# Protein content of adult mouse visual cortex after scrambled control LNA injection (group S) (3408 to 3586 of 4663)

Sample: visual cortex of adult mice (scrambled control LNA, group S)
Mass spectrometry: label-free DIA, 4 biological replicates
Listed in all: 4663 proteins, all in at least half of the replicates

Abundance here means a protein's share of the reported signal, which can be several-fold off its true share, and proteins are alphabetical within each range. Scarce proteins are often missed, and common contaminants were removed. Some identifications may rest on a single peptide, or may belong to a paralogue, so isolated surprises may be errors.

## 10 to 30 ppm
{"Symbol": "Abcb9", "Name": "ABC-type oligopeptide transporter ABCB9"}
{"Symbol": "Abhd14b", "Name": "Putative protein-lysine deacylase ABHD14B"}
{"Symbol": "Abhd4", "Name": "(Lyso)-N-acylphosphatidylethanolamine lipase"}
{"Symbol": "Acbd3", "Name": "Golgi resident protein GCP60"}
{"Symbol": "Acp2", "Name": "Lysosomal acid phosphatase"}
{"Symbol": "Actl6b", "Name": "Actin-like protein 6B"}
{"Symbol": "Adam10", "Name": "Disintegrin and metalloproteinase domain-containing protein 10"}
{"Symbol": "Adck1", "Name": "AarF domain-containing protein kinase 1"}
{"Symbol": "Adcy5", "Name": "Adenylate cyclase type 5"}
{"Symbol": "Akt3", "Name": "RAC-gamma serine/threonine-protein kinase"}
{"Symbol": "Alg5", "Name": "Dolichyl-phosphate beta-glucosyltransferase"}
{"Symbol": "Alpl", "Name": "Alkaline phosphatase, tissue-nonspecific isozyme"}
{"Symbol": "Arhgap21", "Name": "Rho GTPase-activating protein 21"}
{"Symbol": "Brinp2", "Name": "BMP/retinoic acid-inducible neural-specific protein 2"}
{"Symbol": "Brinp3", "Name": "BMP/retinoic acid-inducible neural-specific protein 3"}
{"Symbol": "Bud31", "Name": "Protein BUD31 homolog"}
{"Symbol": "C1ql3", "Name": "Complement C1q-like protein 3"}
{"Symbol": "C4b", "Name": "Complement C4-B"}
{"Symbol": "Ca10", "Name": "Carbonic anhydrase-related protein 10"}
{"Symbol": "Cast", "Name": "Calpastatin"}
{"Symbol": "Ccdc25", "Name": "Coiled-coil domain-containing protein 25"}
{"Symbol": "Ccdc51", "Name": "Mitochondrial potassium channel"}
{"Symbol": "Cdc26", "Name": "Anaphase-promoting complex subunit CDC26"}
{"Symbol": "Cdh10", "Name": "Cadherin-10"}
{"Symbol": "Cdk14", "Name": "Cyclin-dependent kinase 14"}
{"Symbol": "Cdk16", "Name": "Cyclin-dependent kinase 16"}
{"Symbol": "Cdkn1b", "Name": "Cyclin-dependent kinase inhibitor 1B"}
{"Symbol": "Cfh", "Name": "Complement factor H"}
{"Symbol": "Chid1", "Name": "Chitinase domain-containing protein 1"}
{"Symbol": "Ciao2b", "Name": "Cytosolic iron-sulfur assembly component 2B"}
{"Symbol": "Clmn", "Name": "Calmin"}
{"Symbol": "Clvs2", "Name": "Clavesin-2"}
{"Symbol": "Cnot9", "Name": "CCR4-NOT transcription complex subunit 9"}
{"Symbol": "Cntfr", "Name": "Ciliary neurotrophic factor receptor subunit alpha"}
{"Symbol": "Cox17", "Name": "Cytochrome c oxidase copper chaperone"}
{"Symbol": "Cp", "Name": "Ceruloplasmin"}
{"Symbol": "Cpsf6", "Name": "Cleavage and polyadenylation specificity factor subunit 6"}
{"Symbol": "Creb1", "Name": "Cyclic AMP-responsive element-binding protein 1"}
{"Symbol": "Csdc2", "Name": "Cold shock domain-containing protein C2"}
{"Symbol": "Cyth1", "Name": "Cytohesin-1"}
{"Symbol": "D3Ertd751e", "Name": "UPF0462 protein C4orf33 homolog"}
{"Symbol": "Ddc", "Name": "Aromatic-L-amino-acid decarboxylase"}
{"Symbol": "Ddhd2", "Name": "Triacylglycerol hydrolase DDHD2"}
{"Symbol": "Dhdh", "Name": "Trans-1,2-dihydrobenzene-1,2-diol dehydrogenase"}
{"Symbol": "Dnajb12", "Name": "DnaJ homolog subfamily B member 12"}
{"Symbol": "Dpm1", "Name": "Dolichol-phosphate mannosyltransferase subunit 1"}
{"Symbol": "Dtd2", "Name": "D-aminoacyl-tRNA deacylase 2"}
{"Symbol": "Dzank1", "Name": "Double zinc ribbon and ankyrin repeat-containing protein 1"}
{"Symbol": "Ech1", "Name": "Delta(3,5)-Delta(2,4)-dienoyl-CoA isomerase, mitochondrial"}
{"Symbol": "Efnb3", "Name": "Ephrin-B3"}
{"Symbol": "Elp5", "Name": "Elongator complex protein 5"}
{"Symbol": "Enpp4", "Name": "Bis(5'-adenosyl)-triphosphatase enpp4"}
{"Symbol": "Enpp5", "Name": "Ectonucleotide pyrophosphatase/phosphodiesterase family member 5"}
{"Symbol": "Erg28", "Name": "Ergosterol biosynthetic protein 28 homolog"}
{"Symbol": "Etnk1", "Name": "Ethanolamine kinase 1"}
{"Symbol": "F3", "Name": "Tissue factor"}
{"Symbol": "Fbxo7", "Name": "F-box only protein 7"}
{"Symbol": "Fmn2", "Name": "Formin-2"}
{"Symbol": "Fn1", "Name": "Fibronectin"}
{"Symbol": "Fto", "Name": "Alpha-ketoglutarate-dependent dioxygenase FTO"}
{"Symbol": "Fundc1", "Name": "FUN14 domain-containing protein 1"}
{"Symbol": "Gabra3", "Name": "Gamma-aminobutyric acid receptor subunit alpha-3"}
{"Symbol": "Garnl3", "Name": "GTPase-activating Rap/Ran-GAP domain-like protein 3"}
{"Symbol": "Gatc", "Name": "Glutamyl-tRNA(Gln) amidotransferase subunit C, mitochondrial"}
{"Symbol": "Gfra2", "Name": "GDNF family receptor alpha-2"}
{"Symbol": "Gmpr2", "Name": "GMP reductase 2"}
{"Symbol": "Golm2", "Name": "Protein GOLM2"}
{"Symbol": "Gpnmb", "Name": "Transmembrane glycoprotein NMB"}
{"Symbol": "Gramd1b", "Name": "Protein Aster-B"}
{"Symbol": "Gys1", "Name": "Glycogen [starch] synthase, muscle"}
{"Symbol": "Hace1", "Name": "E3 ubiquitin-protein ligase HACE1"}
{"Symbol": "Hapln2", "Name": "Hyaluronan and proteoglycan link protein 2"}
{"Symbol": "Hdac6", "Name": "Protein deacetylase HDAC6"}
{"Symbol": "Hectd3", "Name": "E3 ubiquitin-protein ligase HECTD3"}
{"Symbol": "Hip1", "Name": "Huntingtin-interacting protein 1"}
{"Symbol": "Ift22", "Name": "Intraflagellar transport protein 22 homolog"}
{"Symbol": "Ighm", "Name": "Immunoglobulin heavy constant mu"}
{"Symbol": "Isoc1", "Name": "Isochorismatase domain-containing protein 1"}
{"Symbol": "Itsn2", "Name": "Intersectin-2"}
{"Symbol": "Kcnj4", "Name": "Inward rectifier potassium channel 4"}
{"Symbol": "Kdsr", "Name": "3-ketodihydrosphingosine reductase"}
{"Symbol": "Kpna6", "Name": "Importin subunit alpha-7"}
{"Symbol": "Lpcat1", "Name": "Lysophosphatidylcholine acyltransferase 1"}
{"Symbol": "Lrrfip2", "Name": "Leucine-rich repeat flightless-interacting protein 2"}
{"Symbol": "Lrrtm1", "Name": "Leucine-rich repeat transmembrane neuronal protein 1"}
{"Symbol": "Lrrtm2", "Name": "Leucine-rich repeat transmembrane neuronal protein 2"}
{"Symbol": "Lrrtm3", "Name": "Leucine-rich repeat transmembrane neuronal protein 3"}
{"Symbol": "Luzp1", "Name": "Leucine zipper protein 1"}
{"Symbol": "Lyrm7", "Name": "Complex III assembly factor LYRM7"}
{"Symbol": "Macrod2", "Name": "ADP-ribose glycohydrolase MACROD2"}
{"Symbol": "Megf9", "Name": "Multiple epidermal growth factor-like domains protein 9"}
{"Symbol": "Minpp1", "Name": "Multiple inositol polyphosphate phosphatase 1"}
{"Symbol": "Mob1b/Mob1a", "Name": "MOB kinase activator 1B"}
{"Symbol": "Mprip", "Name": "Myosin phosphatase Rho-interacting protein"}
{"Symbol": "Mpv17", "Name": "Mitochondrial inner membrane protein Mpv17"}
{"Symbol": "Mrpl16", "Name": "Large ribosomal subunit protein uL16m"}
{"Symbol": "Mrpl19", "Name": "Large ribosomal subunit protein bL19m"}
{"Symbol": "Mrpl32", "Name": "Large ribosomal subunit protein bL32m"}
{"Symbol": "Mrpl39", "Name": "Large ribosomal subunit protein mL39"}
{"Symbol": "Mrpl4", "Name": "Large ribosomal subunit protein uL4m"}
{"Symbol": "Mrpl46", "Name": "Large ribosomal subunit protein mL46"}
{"Symbol": "Mrps25", "Name": "Small ribosomal subunit protein mS25"}
{"Symbol": "Mta1", "Name": "Metastasis-associated protein MTA1"}
{"Symbol": "Mtss2", "Name": "Protein MTSS 2"}
{"Symbol": "Nasp", "Name": "Nuclear autoantigenic sperm protein"}
{"Symbol": "Nt5m", "Name": "5'(3')-deoxyribonucleotidase, mitochondrial"}
{"Symbol": "Osbpl10", "Name": "Oxysterol-binding protein-related protein 10"}
{"Symbol": "P01654", "Name": "Ig kappa chain V-III region PC 2880/PC 1229"}
{"Symbol": "Pcdha4/Pcdha9/Pcdha10", "Name": "Protocadherin alpha-4"}
{"Symbol": "Pde12", "Name": "2',5'-phosphodiesterase 12"}
{"Symbol": "Pls1", "Name": "Plastin-1"}
{"Symbol": "Pnn", "Name": "Pinin"}
{"Symbol": "Poldip2", "Name": "Polymerase delta-interacting protein 2"}
{"Symbol": "Poldip3", "Name": "Polymerase delta-interacting protein 3"}
{"Symbol": "Ppox", "Name": "Protoporphyrinogen oxidase"}
{"Symbol": "Ppp1r11", "Name": "E3 ubiquitin-protein ligase PPP1R11"}
{"Symbol": "Ppp1r14a", "Name": "Protein phosphatase 1 regulatory subunit 14A"}
{"Symbol": "Prkag1", "Name": "5'-AMP-activated protein kinase subunit gamma-1"}
{"Symbol": "Prpf31", "Name": "U4/U6 small nuclear ribonucleoprotein Prp31"}
{"Symbol": "Q9CYS6", "Name": "Uncharacterized protein C2orf72 homolog"}
{"Symbol": "Q9D7E4", "Name": "UPF0449 protein C19orf25 homolog"}
{"Symbol": "Rab9b", "Name": "Ras-related protein Rab-9B"}
{"Symbol": "Rabac1", "Name": "Prenylated Rab acceptor protein 1"}
{"Symbol": "Rabgap1l", "Name": "Rab GTPase-activating protein 1-like"}
{"Symbol": "Retreg2", "Name": "Reticulophagy regulator 2"}
{"Symbol": "Retreg3", "Name": "Reticulophagy regulator 3"}
{"Symbol": "Robo2", "Name": "Roundabout homolog 2"}
{"Symbol": "Rrm2b", "Name": "Ribonucleoside-diphosphate reductase subunit M2 B"}
{"Symbol": "Sdhaf2", "Name": "Succinate dehydrogenase assembly factor 2, mitochondrial"}
{"Symbol": "Sec11a", "Name": "Signal peptidase complex catalytic subunit SEC11A"}
{"Symbol": "Sec61a1", "Name": "Protein transport protein Sec61 subunit alpha isoform 1"}
{"Symbol": "Serpine2", "Name": "Glia-derived nexin"}
{"Symbol": "Sf3b4", "Name": "Splicing factor 3B subunit 4"}
{"Symbol": "Shc3", "Name": "SHC-transforming protein 3"}
{"Symbol": "Slc12a6", "Name": "Solute carrier family 12 member 6"}
{"Symbol": "Slc1a1", "Name": "Excitatory amino acid transporter 3"}
{"Symbol": "Slc22a23", "Name": "Solute carrier family 22 member 23"}
{"Symbol": "Slc25a20", "Name": "Mitochondrial carnitine/acylcarnitine carrier protein"}
{"Symbol": "Slitrk1", "Name": "SLIT and NTRK-like protein 1"}
{"Symbol": "Smcr8", "Name": "Guanine nucleotide exchange protein SMCR8"}
{"Symbol": "Smim1", "Name": "Small integral membrane protein 1"}
{"Symbol": "Smpd1", "Name": "Sphingomyelin phosphodiesterase"}
{"Symbol": "Smu1", "Name": "WD40 repeat-containing protein SMU1"}
{"Symbol": "Smyd5", "Name": "Protein-lysine N-trimethyltransferase SMYD5"}
{"Symbol": "Snx7", "Name": "Sorting nexin-7"}
{"Symbol": "Spcs1", "Name": "Signal peptidase complex subunit 1"}
{"Symbol": "Sphk2", "Name": "Sphingosine kinase 2"}
{"Symbol": "Stk11", "Name": "Serine/threonine-protein kinase STK11"}
{"Symbol": "Strada", "Name": "STE20-related kinase adapter protein alpha"}
{"Symbol": "Sts", "Name": "Steryl-sulfatase"}
{"Symbol": "Supv3l1", "Name": "ATP-dependent RNA helicase SUPV3L1, mitochondrial"}
{"Symbol": "Synrg", "Name": "Synergin gamma"}
{"Symbol": "Syt17", "Name": "Synaptotagmin-17"}
{"Symbol": "Tacc2", "Name": "Transforming acidic coiled-coil-containing protein 2"}
{"Symbol": "Tcp11l1", "Name": "T-complex protein 11-like protein 1"}
{"Symbol": "Thumpd1", "Name": "THUMP domain-containing protein 1"}
{"Symbol": "Tinagl1", "Name": "Tubulointerstitial nephritis antigen-like"}
{"Symbol": "Tmem119", "Name": "Transmembrane protein 119"}
{"Symbol": "Tmem177", "Name": "Transmembrane protein 177"}
{"Symbol": "Tmem222", "Name": "Transmembrane protein 222"}
{"Symbol": "Tmem9b", "Name": "Transmembrane protein 9B"}
{"Symbol": "Tor1aip1", "Name": "Torsin-1A-interacting protein 1"}
{"Symbol": "Tpmt", "Name": "Thiopurine S-methyltransferase"}
{"Symbol": "Trim32", "Name": "E3 ubiquitin-protein ligase TRIM32"}
{"Symbol": "Trpv2", "Name": "Transient receptor potential cation channel subfamily V member 2"}
{"Symbol": "Ttl", "Name": "Tubulin--tyrosine ligase"}
{"Symbol": "Tyro3", "Name": "Tyrosine-protein kinase receptor TYRO3"}
{"Symbol": "U2af1", "Name": "Splicing factor U2AF 35 kDa subunit"}
{"Symbol": "Ubac1", "Name": "Ubiquitin-associated domain-containing protein 1"}
{"Symbol": "Ube4b", "Name": "Ubiquitin conjugation factor E4 B"}
{"Symbol": "Uqcc1", "Name": "Ubiquinol-cytochrome c reductase complex assembly factor 1"}
{"Symbol": "Uros", "Name": "Uroporphyrinogen-III synthase"}
{"Symbol": "Vps28", "Name": "Vacuolar protein sorting-associated protein 28 homolog"}
{"Symbol": "Vps33a", "Name": "Vacuolar protein sorting-associated protein 33A"}
{"Symbol": "Vps41", "Name": "Vacuolar protein sorting-associated protein 41 homolog"}
{"Symbol": "Wdr11", "Name": "WD repeat-containing protein 11"}
{"Symbol": "Wdr18", "Name": "WD repeat-containing protein 18"}
{"Symbol": "Yjefn3", "Name": "YjeF N-terminal domain-containing protein 3"}
{"Symbol": "Zc3h15", "Name": "Zinc finger CCCH domain-containing protein 15"}